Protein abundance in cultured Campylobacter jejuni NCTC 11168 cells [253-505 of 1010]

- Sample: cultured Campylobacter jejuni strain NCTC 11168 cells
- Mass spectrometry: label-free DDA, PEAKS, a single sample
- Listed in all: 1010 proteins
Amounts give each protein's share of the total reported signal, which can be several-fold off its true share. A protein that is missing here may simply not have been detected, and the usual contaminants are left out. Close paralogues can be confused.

MdaB protein homolog (Cj1545c): 0.049%; Secreted serine protease (Cj1365c): 0.049%; Flagellar assembly factor FliW (fliW): 0.048%; Phosphomethylpyrimidine synthase (thiC): 0.048%; Bifunctional purine biosynthesis protein PurH (purH): 0.047%; Oxidoreductase (Cj0833c): 0.047%; Periplasmic protein (Cj0114): 0.047%; GDP-L-fucose synthase (fcl): 0.046%; Transaldolase (tal): 0.046%; Protein RecA (recA): 0.046%; Translation initiation factor IF-2 (infB): 0.045%; Cytochrome C551 peroxidase (Cj0020c): 0.045%; Transcription termination/antitermination protein NusA (nusA): 0.045%; Periplasmic protein (Cj0906c): 0.045%; Phenylalanine--tRNA ligase beta subunit (pheT): 0.045%; 3-methyl-2-oxobutanoate hydroxymethyltransferase (panB): 0.045%; Periplasmic oxidoreductase (Cj1516): 0.045%; Chain-length determining protein (Cj0364): 0.044%; DNA topoisomerase 1 (topA): 0.044%; Periplasmic protein (Cj1621): 0.044%; Peptidase (Cj0980): 0.044%; Valine--tRNA ligase (valS): 0.044%; Small ribosomal subunit protein bS6 (rpsF): 0.044%; Ferredoxin (fdxA): 0.044%; Large ribosomal subunit protein uL4 (rplD): 0.043%; D-2-hydroxyacid dehydrogenase (Cj0373): 0.043%; Glutamate-1-semialdehyde 2,1-aminomutase (hemL): 0.043%; DUF507 family protein (Cj1495c): 0.043%; Protein translocase subunit SecD (secD): 0.043%; Glycine--tRNA ligase beta subunit (glyS): 0.043%.
Glutamate--tRNA ligase 1 (gltX1): 0.042%; 4-hydroxy-3-methylbut-2-en-1-yl diphosphate synthase (flavodoxin) (ispG): 0.042%; Ribosome-binding ATPase YchF (ychF): 0.041%; Peptidyl-prolyl cis-trans isomerase (ppi): 0.041%; ATP-dependent Clp protease proteolytic subunit (clpP): 0.041%; Anthranilate phosphoribosyltransferase (trpD): 0.041%; Tyrosine--tRNA ligase (tyrS): 0.041%; Branched-chain amino-acid ABC transport system periplasmic binding protein (livJ): 0.041%; Glutamine--fructose-6-phosphate aminotransferase [isomerizing] (glmS): 0.041%; Large ribosomal subunit protein uL13 (rplM): 0.04%; Capsule polysaccharide export system periplasmic protein (kpsD): 0.04%; Periplasmic phosphate binding protein (pstS): 0.04%; Flagellar assembly protein FliH (fliH): 0.039%; tRNA-specific 2-thiouridylase MnmA (mnmA): 0.039%; Curved-DNA binding protein (cbpA): 0.039%; Amino-acid transport protein (Cj0903c): 0.039%; Large ribosomal subunit protein uL10 (rplJ): 0.039%; Flagellar motor protein (motB): 0.038%; Coproporphyrinogen-III oxidase (Cj0992c): 0.038%; Peptidase M23 family protein (Cj0131): 0.038%; Dihydroxy-acid dehydratase (ilvD): 0.038%; Aminotransferase (Cj0150c): 0.037%; 3-dehydroquinate dehydratase (aroQ): 0.037%; Arginine--tRNA ligase (argS): 0.037%; ATP-dependent Clp protease ATP-binding subunit ClpX (clpX): 0.037%; Large ribosomal subunit protein uL3 (rplC): 0.036%; Phosphoheptose isomerase 1 (gmhA1): 0.036%; Glycine--tRNA ligase alpha subunit (glyQ): 0.036%; Sulfate adenylyltransferase (Cj1609): 0.036%; Histidinol-phosphate aminotransferase (hisC): 0.036%.
Periplasmic protein (Cj0776c): 0.036%; Two-component response regulator (cbrR): 0.035%; Large ribosomal subunit protein uL24 (rplX): 0.035%; Two-component response regulator (SirA-like protein) (Cj1505c): 0.034%; Phosphoribosylamine--glycine ligase (purD): 0.034%; Periplasmic thioredoxin (Cj1106): 0.034%; Endoribonuclease L-PSP (Cj1388): 0.034%; Two-component regulator (Cj1227c): 0.034%; Protein GrpE (grpE): 0.033%; Probable ABC transporter ATP-binding protein PEB1C (peb1C): 0.033%; 5-methyltetrahydropteroyltriglutamate--homocysteine methyltransferase (metE): 0.033%; Large ribosomal subunit protein uL6 (rplF): 0.033%; Molydopterin containing oxidoreductase (Cj0005c): 0.032%; NADP-dependent alcohol dehydrogenase (Cj1548c): 0.032%; Threonine--tRNA ligase (thrS): 0.032%; Enterochelin uptake periplasmic binding protein (ceuE): 0.032%; Translation initiation factor IF-3 (infC): 0.031%; Capsule polysaccharide export system inner membrane protein (kpsE): 0.031%; Basal-body rod modification protein FlgD (flgD): 0.031%; Tetratricopeptide repeat protein (Cj0397c): 0.031%; L-glutamine kinase (Cj1418c): 0.03%; CiaB protein (ciaB): 0.03%; Lipoprotein (Cj0396c): 0.03%; UDP-N-acetylglucosamine 1-carboxyvinyltransferase (murA): 0.03%; Aspartokinase (lysC): 0.03%; UDP-glucose 6-dehydrogenase (kfiD): 0.03%; Membrane protein (Cj0152c): 0.029%; Outer membrane lipoprotein MapA (mapA): 0.029%; Fructose-1,6-bisphosphatase class 1 (fbp): 0.029%; Hippurate hydrolase (hipO): 0.029%.
Cell division protein FtsZ (ftsZ): 0.029%; Phosphate acyltransferase (plsX): 0.029%; Succinate dehydrogenase subunit C (sdhC): 0.029%; peptide-methionine (R)-S-oxide reductase (Cj1112c): 0.029%; Aminotransferase (DegT family). Functional classification-Misc (Cj0505c): 0.029%; Periplasmic ATP/GTP-binding protein (Cj1041c): 0.028%; Flagellar M-ring protein (fliF): 0.028%; Succinyl-diaminopimelate desuccinylase (dapE): 0.028%; Sialic acid synthase (N-acetylneuraminic acid synthetase) (neuB1): 0.028%; Uroporphyrinogen decarboxylase (hemE): 0.027%; NADH dehydrogenase I chain G (nuoG): 0.027%; Periplasmic protein (Cj1252): 0.027%; NLPA family lipoprotein (Cj0771c): 0.027%; Polyphosphate kinase (ppk): 0.027%; CTP synthase (pyrG): 0.027%; Small ribosomal subunit protein uS9 (rpsI): 0.026%; Large ribosomal subunit protein uL2 (rplB): 0.026%; DUF3972 domain-containing protein (Cj0703): 0.026%; Putative peroxiredoxin bcp (Cj0271): 0.026%; Penicillin-binding protein activator LpoB (Cj0091): 0.025%; Large ribosomal subunit protein bL25 (rplY): 0.025%; Small ribosomal subunit protein uS3 (rpsC): 0.025%; LUD domain-containing protein (Cj0073c): 0.024%; Heavy-metal-associated domain protein (Cj1162c): 0.024%; Small ribosomal subunit protein uS10 (rpsJ): 0.024%; UTP--glucose-1-phosphate uridylyltransferase (galU): 0.024%; Formate dehydrogenase iron-sulfur subunit (fdhB): 0.023%; Sulfatase family protein (Cj0256): 0.023%; Acetyltransferase (Cj0229): 0.023%; Polymer-forming cytoskeletal protein (Cj1086c): 0.023%.
interchange protein DsbA (dsbA): 0.023%; Proline--tRNA ligase (proS): 0.022%; Membrane protein insertase YidC (yidC): 0.022%; RNA polymerase sigma factor SigA (rpoD): 0.022%; Acyl carrier protein (Cj1309c): 0.022%; Bifunctional protein HldE (hldE): 0.022%; Transmembrane protein (Cj0268c): 0.022%; 3-dehydroquinate synthase (aroB): 0.022%; Molybdate-binding lipoprotein (modA): 0.022%; Carboxynorspermidine/carboxyspermidine decarboxylase (Cj1515c): 0.022%; Biotin carboxylase (pycA): 0.022%; Biotin synthase (bioB): 0.022%; Bifunctional protein GlmU (glmU): 0.021%; Phosphoribosylformylglycinamidine synthase subunit PurL (purL): 0.021%; Ornithine carbamoyltransferase, anabolic (argF): 0.021%; Pseudaminic acid biosynthesis PseA protein (pseA): 0.021%; Group 3 truncated hemoglobin ctb (ctb): 0.021%; Probable cytosol aminopeptidase (pepA): 0.021%; Phosphoheptose isomerase 2 (gmhA2): 0.021%; Ribonucleoside-diphosphate reductase subunit beta (nrdB): 0.021%; D-arabinose 5-phosphate isomerase (kpsF): 0.021%; Aminopyrimidine aminohydrolase (Cj0440c): 0.02%; Acetyl-coenzyme A carboxylase carboxyl transferase subunit alpha (accA): 0.02%; Flagellar hook-associated protein 2 (fliD): 0.02%; Amidophosphoribosyltransferase (purF): 0.02%; Aminodeoxyfutalosine nucleosidase (pfs): 0.02%; 3-deoxy-manno-octulosonate cytidylyltransferase (kdsB): 0.02%; Phosphatidylserine decarboxylase proenzyme (psd): 0.02%; Lon protease (lon): 0.02%; dTDP-4-dehydrorhamnose 3 5-epimerase (rfbC): 0.019%.
Cytolethal distending toxin C (cdtC): 0.019%; Methionine--tRNA ligase (metG): 0.019%; ATP synthase subunit delta (atpH): 0.019%; Flagellar motor proton channel (motA): 0.019%; Phosphoribosylformylglycinamidine cyclo-ligase (purM): 0.019%; Porphobilinogen deaminase (hemC): 0.019%; N-acetyl-gamma-glutamyl-phosphate reductase (argC): 0.019%; Membrane protein (Cj1256c): 0.018%; Tryptophan--tRNA ligase (trpS): 0.018%; Probable malate dehydrogenase (mdh): 0.018%; 6,7-dimethyl-8-ribityllumazine synthase (ribH): 0.018%; Tryptophan synthase alpha chain (trpA): 0.018%; Putative sulfur carrier protein YedF (Cj1501): 0.018%; Adenylosuccinate lyase (purB): 0.018%; L-aspartate oxidase (sdhA): 0.018%; Protease (Cj0701): 0.017%; Glutamyl-tRNA(Gln) amidotransferase subunit C (gatC): 0.017%; DUF1882 domain-containing protein (Cj0403): 0.017%; GmrSD restriction endonucleases N-terminal domain-containing protein (Cj0008): 0.017%; Flavin-dependent thymidylate synthase (thyX): 0.017%; tRNA-2-methylthio-N(6)-dimethylallyladenosine synthase (miaB): 0.017%; UDP-galactopyranose mutase (glf): 0.017%; 4-hydroxy-tetrahydrodipicolinate reductase (dapB): 0.017%; Outer membrane channel protein CmeC (Multidrug efflux system CmeABC) (cmeC): 0.017%; Orotate phosphoribosyltransferase (pyrE): 0.017%; Peptidase (Cj1099): 0.017%; hydroxymethylpyrimidine kinase (thiD): 0.017%; Arginine decarboxylase (speA): 0.017%; UDP-3-O-acylglucosamine N-acyltransferase (lpxD): 0.017%; Flagellar hook protein (flgE): 0.017%.
Methionine import ATP-binding protein MetN (metN): 0.016%; Flagellar biosynthesis protein FlhF (flhF): 0.016%; Periplasmic protein (Cj1643): 0.016%; Pyridoxamine 5'-phosphate oxidase (Cj0436): 0.016%; GTP cyclohydrolase 1 (folE): 0.016%; Rhodanese-like domain protein (Cj0519): 0.016%; Transcriptional regulator CmeR (cmeR): 0.016%; Glutathionylspermidine synthase (Cj0372): 0.016%; Hydrogenase isoenzymes formation protein (hypB): 0.016%; Two-component regulator (Cj1491c): 0.016%; Periplasmic protein (Cj0592c): 0.016%; Protein hydE (Cj0621): 0.016%; Probable transcriptional regulatory protein Cj1172c (Cj1172c): 0.015%; Colicin V production protein homolog (Cj0399): 0.015%; Acetyl-coenzyme A synthetase (acsA): 0.015%; Periplasmic protein (Cj1345c): 0.015%; Large ribosomal subunit protein uL15 (rp10): 0.015%; Methyltransferase (Cj1419c): 0.015%; Acetyl-coenzyme A carboxylase carboxyl transferase subunit beta (accD): 0.015%; Nucleoid-associated protein Cj1642 (Cj1642): 0.015%; Hydrolase (Cj0809c): 0.015%; ArsC family protein (Cj0717): 0.015%; Large ribosomal subunit protein uL16 (rplP): 0.015%; Gamma-glutamyl phosphate reductase (proA): 0.015%; Probable chromosome-partitioning protein ParB (parB): 0.015%; Ribonuclease Y (rny): 0.014%; Membrane protein (Cj0598): 0.014%; Ankyrin repeat-containing putative periplasmic protein (Cj0834c): 0.014%; Phospho-sugar mutase (Cj1407c): 0.014%; tRNA(Ile)-lysidine/2-thiocytidine synthase N-terminal domain-containing protein (Cj0118): 0.014%.
Large ribosomal subunit protein bL21 (rplU): 0.014%; Periplasmic protein (Cj1496c): 0.014%; Periplasmic protein (Cj1666c): 0.013%; DUF2891 domain-containing protein (Cj0554): 0.013%; Cytolethal distending toxin subunit A (cdtA): 0.013%; Penicillin-binding protein (pbpA): 0.013%; Lipoprotein (Cj0497): 0.013%; Methionine aminopeptidase (map): 0.013%; Flagellar protein FliL (fliL): 0.013%; Oxidoreductase iron-sulfur subunit (Cj0075c): 0.013%; Cyclic dehypoxanthine futalosine synthase (mqnC): 0.013%; Ni/Fe-hydrogenase small subunit (hydA2): 0.013%; Sigma-54 associated transcriptional activator (flgR): 0.013%; Peptide chain release factor 1 (prfA): 0.013%; Lipoprotein thiredoxin (Cj1207c): 0.013%; UDP-N-acetyl-alpha-D-glucosamine C6 dehydratase (pglF): 0.013%; Campylobacter invasion antigen D (ciaD): 0.013%; Protein-export membrane protein SecF (secF): 0.013%; Lipoprotein (Cj0089): 0.013%; Inner membrane efflux transporter CmeB (Multidrug efflux system CmeABC) (cmeB): 0.013%; Sugar transferase (Cj1442c): 0.012%; DNA polymerase III subunit alpha (dnaE): 0.012%; Cytochrome P450 (Cj1411c): 0.012%; Glutamine binding periplasmic protein (glnH): 0.012%; Large ribosomal subunit protein bL19 (rplS): 0.012%; Membrane fusion component of efflux system (Mutlidrug efflux system CmeDEF) (cmeE): 0.012%; Homoserine dehydrogenase (hom): 0.012%; Small ribosomal subunit protein bS18 (rpsR): 0.012%; 5-oxoprolinase subunit A (pxpA): 0.012%; Dihydroorotate dehydrogenase (quinone) (pyrD): 0.012%.
Lipoprotein (Cj0946): 0.012%; Periplasmic protein (Cj0151c): 0.012%; Acyl carrier protein (acpP2): 0.012%; Endonuclease (Cj0139): 0.012%; Small ribosomal subunit protein bS21 (rpsU): 0.012%; Pyridoxamine 5'-phosphate oxidase (Cj1613c): 0.012%; 1 4-dihydroxy-6-naphtoate synthase (mqnD): 0.011%; DNA polymerase III subunit gamma/tau (dnaX): 0.011%; Large ribosomal subunit protein uL18 (rplR): 0.011%; tRNA uridine 5-carboxymethylaminomethyl modification enzyme MnmG (mnmG): 0.011%; Periplasmic thiredoxin (Cj1664): 0.011%; Secreted flagellin C (flaC): 0.011%; Aminodeoxyfutalosine synthase (mqnE): 0.011%.